**SAMS1_0, S-adenosylmethionine synthase in Zea mays [A0A3L6DUR6]**

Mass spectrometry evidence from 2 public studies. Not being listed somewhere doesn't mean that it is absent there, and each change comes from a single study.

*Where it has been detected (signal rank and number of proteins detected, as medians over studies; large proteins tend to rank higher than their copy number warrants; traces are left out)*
callus  #270 of 1400 (1 study)
embryo  #790 of 1700 (1 study)

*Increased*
callus induced from immature embryo (one month) vs immature embryo, in callus induced in culture from immature zygotic embryos of maize Tuxpeño VS-535 vs immature zygotic embryos of maize Tuxpeño VS-535: 3.6× (n=3)
callus induced from mature embryo (one month) vs mature embryo, in callus induced in culture from mature zygotic embryos of maize Tuxpeño VS-535 vs mature zygotic embryos of maize Tuxpeño VS-535: quantified only in Callus from mature (n=3)

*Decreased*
mature embryo vs immature embryo, in mature zygotic embryos of maize Tuxpeño VS-535 vs immature zygotic embryos of maize Tuxpeño VS-535: quantified only in Immature embryo (n=3)
drought (40% field capacity) vs ambient moisture (80% field capacity), both with autoclaved inoculum, in roots of greenhouse-grown maize plants inoculated with Andropogon virginicus soil rhizobiota: 1.7× (n=3)